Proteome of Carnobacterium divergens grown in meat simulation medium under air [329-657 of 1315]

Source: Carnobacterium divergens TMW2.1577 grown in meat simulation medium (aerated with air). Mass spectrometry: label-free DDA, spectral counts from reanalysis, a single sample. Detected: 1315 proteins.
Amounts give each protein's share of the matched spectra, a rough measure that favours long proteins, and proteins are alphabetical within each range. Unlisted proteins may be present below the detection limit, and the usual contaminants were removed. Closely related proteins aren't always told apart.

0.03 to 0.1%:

| gene | protein |
| --- | --- |
| accC | Biotin carboxylase |
| accD | Acetyl-coenzyme A carboxylase carboxyl transferase subunit beta |
| adhP | Alcohol dehydrogenase |
| argS | Arginine--tRNA ligase |
| asnB | asparagine synthase (glutamine-hydrolyzing) |
| asnS | Asparagine--tRNA ligase |
| atpA | ATP synthase subunit alpha |
| atpD | ATP synthase subunit beta |
| atpG | ATP synthase gamma chain |
| CKN69_00025 | N-acetyltransferase |
| CKN69_00110 | Alkaline shock response membrane anchor protein AmaP |
| CKN69_00135 | Multidrug ABC transporter ATP-binding protein |
| CKN69_00170 | Probable succinyl-diaminopimelate desuccinylase |
| CKN69_00245 | Glycosyltransferase family 2 protein |
| CKN69_00255 | Glycosyltransferase 2-like domain-containing protein |
| CKN69_00300 | Cell envelope-related function transcriptional attenuator common domain-containing protein |
| CKN69_00415 | HD domain-containing protein |
| CKN69_00490 | Putative gluconeogenesis factor |
| CKN69_00535 | RNA polymerase factor sigma-54 |
| CKN69_00690 | Glutathione peroxidase |
| CKN69_00695 | Alpha-xylosidase |
| CKN69_00725 | Cytochrome ubiquinol oxidase subunit I |
| CKN69_00745 | Heptaprenyl diphosphate synthase |
| CKN69_01220 | N-acetyltransferase domain-containing protein |
| CKN69_01225 | Uncharacterized protein |
| CKN69_01320 | Threonylcarbamoyl-AMP synthase |
| CKN69_01425 | Aminoacetone oxidase family FAD-binding enzyme |
| CKN69_01515 | Oxidoreductase |
| CKN69_01580 | UPF0145 protein CKN69_01580 |
| CKN69_01630 | Adenylosuccinate lyase |
| CKN69_01735 | CamS family sex pheromone protein |
| CKN69_01785 | DUF1093 domain-containing protein |
| CKN69_01790 | DUF218 domain-containing protein |
| CKN69_01825 | PTS sugar transporter subunit IIB |
| CKN69_01915 | Capsular polysaccharide biosynthesis protein CpsC |
| CKN69_01920 | Tyrosine-protein kinase CpsD |
| CKN69_01925 | Tyrosine-protein phosphatase |
| CKN69_01955 | Glycosyl transferase family 1 |
| CKN69_01980 | UDP-N-acetylglucosamine 2-epimerase (non-hydrolyzing) |
| CKN69_01990 | 23S rRNA (Uracil(1939)-C(5))-methyltransferase RlmD |
| CKN69_02120 | Methyltransferase |
| CKN69_02375 | Chromosome partitioning protein ParB |
| CKN69_02425 | PTS trehalose transporter subunit IIBC |
| CKN69_02435 | DhaKLM operon coactivator DhaQ |
| CKN69_02550 | Cyclic-di-AMP phosphodiesterase |
| CKN69_02560 | Replicative DNA helicase |
| CKN69_02605 | RNA polymerase subunit sigma-70 |
| CKN69_02740 | Cystathionine beta-lyase |
| CKN69_02780 | Regulatory protein YycH domain-containing protein |
| CKN69_02950 | DUF1002 domain-containing protein |
| CKN69_02960 | Magnesium-transporting ATPase |
| CKN69_03030 | ABM domain-containing protein |
| CKN69_03050 | Flavocytochrome c |
| CKN69_03055 | Acetate--CoA ligase |
| CKN69_03125 | diacetyl reductase [(S)-acetoin forming] |
| CKN69_03205 | S9 family serine peptidase |
| CKN69_03355 | Uncharacterized protein |
| CKN69_03390 | PIN/TRAM domain-containing protein |
| CKN69_03425 | 23S rRNA (Guanosine(2251)-2'-O)-methyltransferase RlmB |
| CKN69_04045 | Acyl-ACP thioesterase |
| CKN69_04070 | asparaginase |
| CKN69_04095 | GP-PDE domain-containing protein |
| CKN69_04145 | Uncharacterized protein |
| CKN69_04180 | Uncharacterized protein |
| CKN69_04410 | Transcription antiterminator BglG |
| CKN69_04520 | Glucohydrolase |
| CKN69_04535 | LacI family transcriptional regulator |
| CKN69_04545 | Aldo/keto reductase |
| CKN69_04580 | Glycosyl transferase family 2 |
| CKN69_04595 | Glycosyl hydrolase family 8 |
| CKN69_04620 | LLM class flavin-dependent oxidoreductase |
| CKN69_04635 | Steroid 5-alpha reductase |
| CKN69_04800 | VOC family protein |
| CKN69_04970 | Protein-tyrosine-phosphatase |
| CKN69_05150 | LacI family transcriptional regulator |
| CKN69_05230 | 6-phospho-beta-glucosidase |
| CKN69_05240 | L,D-TPase catalytic domain-containing protein |
| CKN69_05270 | Nudix hydrolase domain-containing protein |
| CKN69_05285 | Fructokinase |
| CKN69_05335 | Multifunctional 2',3'-cyclic-nucleotide 2'-phosphodiesterase/5'-nucleotidase/3'-nucleotidase |
| CKN69_05465 | Xaa-Pro aminopeptidase |
| CKN69_05540 | DNA-binding response regulator |
| CKN69_05610 | VOC family protein |
| CKN69_05655 | CDP-glycerol--glycerophosphate glycerophosphotransferase |
| CKN69_05670 | Ring-cleaving dioxygenase |
| CKN69_05735 | Aspartokinase |
| CKN69_05815 | acetyl-CoA C-acetyltransferase |
| CKN69_05950 | RND transporter |
| CKN69_05960 | ABC transporter permease |
| CKN69_05970 | L-cystine uptake protein TcyP |
| CKN69_06450 | GntR family transcriptional regulator |
| CKN69_06835 | ASCH domain-containing protein |
| CKN69_06860 | Hydrolase |
| CKN69_06910 | Sodium/hydrogen exchanger family protein |
| CKN69_06920 | Heme ABC transporter ATP-binding protein |
| CKN69_07005 | Cof-type HAD-IIB family hydrolase |
| CKN69_07065 | Murein transglycosylase |
| CKN69_07150 | Amino acid ABC transporter substrate-binding protein |
| CKN69_07240 | Lactate dehydrogenase |
| CKN69_07335 | SAM-dependent methyltransferase |
| CKN69_07370 | DNA polymerase III subunit delta |
| CKN69_07375 | Cyclic-di-AMP receptor |
| CKN69_07385 | Uncharacterized protein |
| CKN69_07430 | Uncharacterized protein |
| CKN69_07440 | Transcriptional regulator CtsR |
| CKN69_07545 | Lipopolysaccharide assembly protein A domain-containing protein |
| CKN69_07555 | Short-chain dehydrogenase |
| CKN69_07605 | DeoR/GlpR family DNA-binding transcription regulator |
| CKN69_07615 | PTS fructose transporter subunit IIC |
| CKN69_07760 | Hydrolase |
| CKN69_07875 | Oxidoreductase |
| CKN69_07950 | Aspartokinase |
| CKN69_07980 | Threonine synthase |
| CKN69_08000 | Oxidoreductase |
| CKN69_08025 | Phosphocarrier protein HPr |
| CKN69_08105 | MBL fold metallo-hydrolase |
| CKN69_08125 | GTP pyrophosphokinase |
| CKN69_08130 | CYTH domain-containing protein |
| CKN69_08135 | Oxidoreductase |
| CKN69_08165 | Peptide ABC transporter ATP-binding protein |
| CKN69_08170 | ABC transporter permease |
| CKN69_08190 | lipoate--protein ligase |
| CKN69_08240 | DNA-binding response regulator |
| CKN69_08245 | histidine kinase |
| CKN69_08315 | Primosomal protein DnaI |
| CKN69_08465 | 3'-5' exonuclease |
| CKN69_08495 | Aldo/keto reductase |
| CKN69_08500 | Phosphomannomutase/phosphoglucomutase |
| CKN69_08520 | Crp/Fnr family transcriptional regulator |
| CKN69_08580 | Deoxyribodipyrimidine photo-lyase |
| CKN69_08590 | DegV family protein |
| CKN69_08610 | Nucleoside deaminase |
| CKN69_08660 | 6-phospho-beta-glucosidase |
| CKN69_08845 | Sugar-phosphatase |
| CKN69_08865 | Alpha-ketoacid dehydrogenase subunit beta |
| CKN69_09080 | TatD family deoxyribonuclease |
| CKN69_09270 | RNA-binding protein S1 |
| CKN69_09300 | tRNA-dihydrouridine synthase |
| CKN69_09325 | Multidrug ABC transporter permease/ATP-binding protein |
| CKN69_09365 | Uncharacterized protein |
| CKN69_09470 | DUF448 domain-containing protein |
| CKN69_09510 | Heme chaperone HemW |
| CKN69_09605 | Ribosomal RNA small subunit methyltransferase E |
| CKN69_09615 | GTP diphosphokinase |
| CKN69_09655 | DUF2207 domain-containing protein |
| CKN69_09690 | Putative pyruvate, phosphate dikinase regulatory protein |
| CKN69_09695 | Putative pyruvate, phosphate dikinase regulatory protein |
| CKN69_09720 | PhoH-like protein |
| CKN69_09740 | Cytidine deaminase |
| CKN69_10070 | Carbonic anhydrase |
| CKN69_10085 | ABC transporter ATP-binding protein |
| CKN69_10275 | DUF2140 domain-containing protein |
| CKN69_10445 | Tetratricopeptide repeat protein |
| CKN69_10475 | LysM domain-containing protein |
| CKN69_10505 | DNA-binding response regulator |
| CKN69_10540 | Transcriptional repressor |
| CKN69_10670 | DUF59 domain-containing protein |
| CKN69_10690 | Nucleotide-binding protein CKN69_10690 |
| CKN69_10800 | ATP-dependent DNA helicase RecG |
| CKN69_10900 | Phospholipase |
| CKN69_10975 | P-type Cu(+) transporter |
| CKN69_11010 | Glycine/betaine ABC transporter |
| CKN69_11155 | endopeptidase La |
| CKN69_11220 | Inositol monophosphatase |
| CKN69_11370 | Putative pre-16S rRNA nuclease |
| CKN69_11410 | Glutamate decarboxylase |
| CKN69_11455 | cysteine desulfurase |
| CKN69_11525 | SAM-dependent methyltransferase |
| CKN69_11885 | HAD family phosphatase |
| CKN69_11900 | Lipid hydroperoxide peroxidase |
| CKN69_11910 | Amidohydrolase |
| CKN69_11920 | Aminotransferase |
| CKN69_11975 | DUF1694 domain-containing protein |
| CKN69_12010 | Putative hemin import ATP-binding protein HrtA |
| CKN69_12015 | Putative hemin transport system permease protein HrtB |
| CKN69_12070 | Alpha/beta hydrolase |
| CKN69_12105 | RNA-binding protein |
| CKN69_12120 | Pyridoxal phosphate homeostasis protein |
| CKN69_12335 | DHH family phosphoesterase |
| CKN69_12370 | Manganese transporter |
| CKN69_12475 | Na+/H+ antiporter |
| CKN69_12550 | Signal transduction histidine-protein kinase ArlS |
| CKN69_12555 | DNA-binding response regulator |
| CKN69_12570 | Peptidase M20 dimerisation domain-containing protein |
| CKN69_12720 | Probable transcriptional regulatory protein CKN69_12720 |
| CKN69_12740 | Oligoendopeptidase |
| CKN69_12785 | ABC transporter substrate-binding protein |
| CKN69_12805 | Peptidase M24 family protein |
| CKN69_12880 | Alkaline phosphatase |
| CKN69_12895 | Multidrug ABC transporter permease |
| CKN69_12905 | N-acetyldiaminopimelate deacetylase |
| CKN69_12920 | Phosphoesterase |
| CKN69_12935 | DUF2507 domain-containing protein |
| CKN69_13170 | Uncharacterized protein |
| cmk | Cytidylate kinase |
| coaBC | Coenzyme A biosynthesis bifunctional protein CoaBC |
| codY | Global transcriptional regulator CodY |
| cshB | DEAD-box ATP-dependent RNA helicase CshB |
| dapA | 4-hydroxy-tetrahydrodipicolinate synthase |
| def | Peptide deformylase |
| der | GTPase Der |
| dnaN | Beta sliding clamp |
| dnaX | DNA-directed DNA polymerase |
| fabH | Beta-ketoacyl-[acyl-carrier-protein] synthase III |
| fabK | Probable nitronate monooxygenase |
| folD | Bifunctional protein FolD |
| galU | UTP--glucose-1-phosphate uridylyltransferase |
| gatA | Glutamyl-tRNA(Gln) amidotransferase subunit A |
| gatD | Lipid II isoglutaminyl synthase (glutamine-hydrolyzing) subunit GatD |
| glmM | Phosphoglucosamine mutase |
| gloA | Aldoketomutase |
| glyQ | Glycine--tRNA ligase alpha subunit |
| gmk | Guanylate kinase |
| gyrA | DNA gyrase subunit A |
| hprK | HPr kinase/phosphorylase |
| hrcA | Heat-inducible transcription repressor HrcA |
| htpX | Protease HtpX homolog |
| khpB | RNA-binding protein KhpB |
| mecA | Adapter protein MecA |
| metG | Methionine--tRNA ligase |
| mgtA | Magnesium-transporting ATPase, P-type 1 |
| mnmE | tRNA modification GTPase MnmE |
| mnmG | tRNA uridine 5-carboxymethylaminomethyl modification enzyme MnmG |
| mraZ | Transcriptional regulator MraZ |
| mreB | Cell shape-determining protein MreB |
| msrB | Peptide methionine sulfoxide reductase MsrB |
| mtnN | 5'-methylthioadenosine/S-adenosylhomocysteine nucleosidase |
| murA | UDP-N-acetylglucosamine 1-carboxyvinyltransferase |
| murG | UDP-N-acetylglucosamine--N-acetylmuramyl-(pentapeptide) pyrophosphoryl-undecaprenol N-acetylglucosamine transferase |
| mutM | Formamidopyrimidine-DNA glycosylase |
| mvaD | diphosphomevalonate decarboxylase |
| MX635_01575 | YhgE/Pip domain-containing protein |
| MX635_01885 | Cupin domain-containing protein |
| MX635_02365 | U32 family peptidase |
| MX635_02780 | Sugar ABC transporter substrate-binding protein |
| MX635_02795 | Cellobiose phosphorylase |
| MX635_04220 | Cof-type HAD-IIB family hydrolase |
| MX635_04515 | Nucleoid-associated protein |
| MX635_04825 | Sensor histidine kinase |
| MX635_05320 | Pseudouridine synthase |
| MX635_05630 | LemA family protein |
| MX635_06760 | TIGR00282 family metallophosphoesterase |
| MX635_06960 | Xaa-Pro peptidase family protein |
| MX635_07460 | DnaD domain protein |
| MX635_08000 | 2-hydroxyacyl-CoA dehydratase |
| MX635_08100 | Phosphate-binding protein |
| MX635_09055 | histidine kinase |
| MX635_10130 | Gamma-glutamyl-gamma-aminobutyrate hydrolase family protein |
| MX635_10145 | Cysteine desulfurase |
| MX635_10150 | SUF system NifU family Fe-S cluster assembly protein |
| MX635_10180 | AIPR family protein |
| MX635_10315 | ABC transporter permease/substrate-binding protein |
| MX635_10320 | ABC-type quaternary amine transporter |
| MX635_10690 | Aldo/keto reductase |
| MX635_10730 | MerR family transcriptional regulator |
| MX635_11440 | Class I SAM-dependent RNA methyltransferase |
| MX635_11995 | DUF1269 domain-containing protein |
| MX635_12340 | tRNA-dihydrouridine synthase |
| MX635_12985 | YfhO family protein |
| MX635_13330 | ABC transporter substrate-binding protein |
| MX635_13425 | Peptidoglycan hydrolase |
| nadK | NAD kinase |
| nagA | N-acetylglucosamine-6-phosphate deacetylase |
| nagB | Glucosamine-6-phosphate deaminase |
| noc | Nucleoid occlusion protein |
| nrdF | Ribonucleoside-diphosphate reductase subunit beta |
| nusA | Transcription termination/antitermination protein NusA |
| nusB | Transcription antitermination protein NusB |
| pdxT | Pyridoxal 5'-phosphate synthase subunit PdxT |
| pepA | Glutamyl aminopeptidase |
| pflA | Pyruvate formate-lyase-activating enzyme |
| pgi | Glucose-6-phosphate isomerase |
| pheS | Phenylalanine--tRNA ligase alpha subunit |
| phoU | Phosphate-specific transport system accessory protein PhoU |
| polC | DNA polymerase III PolC-type |
| potA | Spermidine/putrescine import ATP-binding protein PotA |
| prfA | Peptide chain release factor 1 |
| prfB | Peptide chain release factor 2 |
| prmA | Ribosomal protein L11 methyltransferase |
| proA | Gamma-glutamyl phosphate reductase |
| proC | Pyrroline-5-carboxylate reductase |
| proS | Proline--tRNA ligase |
| pstB | Phosphate ABC transporter ATP-binding protein |
| purB | Adenylosuccinate lyase |
| pyrD | Dihydroorotate dehydrogenase |
| RAK27_02555 | ATP-binding cassette domain-containing protein |
| RAK27_04210 | S1 domain-containing RNA-binding protein |
| RAK27_05935 | Fructose-specific PTS transporter subunit EIIC |
| RAK27_06570 | Response regulator transcription factor |
| RAK27_07305 | ABC transporter ATP-binding protein |
| RAK27_12265 | tRNA-dihydrouridine synthase |
| RAK27_12665 | NADH:ubiquinone reductase (non-electrogenic) |
| RAK27_16020 | Toxic anion resistance protein |
| recQ | DNA helicase RecQ |
| rfbD | dTDP-4-dehydrorhamnose reductase |
| rimM | Ribosome maturation factor RimM |
| rlmN | Probable dual-specificity RNA methyltransferase RlmN |
| rnj | Ribonuclease J |
| rplJ | Large ribosomal subunit protein uL10 |
| rplM | Large ribosomal subunit protein uL13 |
| rplV | Large ribosomal subunit protein uL22 |
| rplX | Large ribosomal subunit protein uL24 |
| rpmF | Large ribosomal subunit protein bL32 |
| rpmI | Large ribosomal subunit protein bL35 |
| rpoE | Probable DNA-directed RNA polymerase subunit delta |
| rpoZ | DNA-directed RNA polymerase subunit omega |
| rpsI | Small ribosomal subunit protein uS9 |
| rpsL | Small ribosomal subunit protein uS12 |
| rpsP | Small ribosomal subunit protein bS16 |
| rpsQ | Small ribosomal subunit protein uS17 |
| rsfS | Ribosomal silencing factor RsfS |
| rsmG | Ribosomal RNA small subunit methyltransferase G |
| ruvB | Holliday junction branch migration complex subunit RuvB |
| sbcD | Nuclease SbcCD subunit D |
| smc | Chromosome partition protein Smc |
| ssb | Single-stranded DNA-binding protein |
| sufD | Fe-S cluster assembly protein SufD |
| tgt | Queuine tRNA-ribosyltransferase |
| thrS | Threonine--tRNA ligase |
| thyA | Thymidylate synthase |
| tkt | Transketolase |
| trhO | tRNA uridine(34) hydroxylase |
| tsaB | tRNA (Adenosine(37)-N6)-threonylcarbamoyltransferase complex dimerization subunit type 1 TsaB |
| tsaD | tRNA N6-adenosine threonylcarbamoyltransferase |
| udk | Uridine kinase |
| uvrC | UvrABC system protein C |
| valS | Valine--tRNA ligase |
| wrbA | NAD(P)H:quinone oxidoreductase |
| yycF | Transcriptional regulatory protein WalR |